Bos taurus SNTA1 Alpha-1-syntrophin

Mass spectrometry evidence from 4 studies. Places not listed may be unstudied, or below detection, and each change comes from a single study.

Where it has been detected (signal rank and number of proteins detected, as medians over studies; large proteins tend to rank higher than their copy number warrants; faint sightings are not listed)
skeletal muscle [#550 of 940 (1 study)]
arcuate nucleus [#2200 of 4300 (1 study)]

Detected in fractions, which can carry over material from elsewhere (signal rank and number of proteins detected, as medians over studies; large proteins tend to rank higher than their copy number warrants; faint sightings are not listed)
heart, mitochondria [#700 of 3500 (1 study)]

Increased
conventional differentiation medium vs undifferentiated myoblasts in myoblast medium [primary bovine myoblast lines derived from skeletal muscle and expanded in culture]: 1.7-fold (n=2)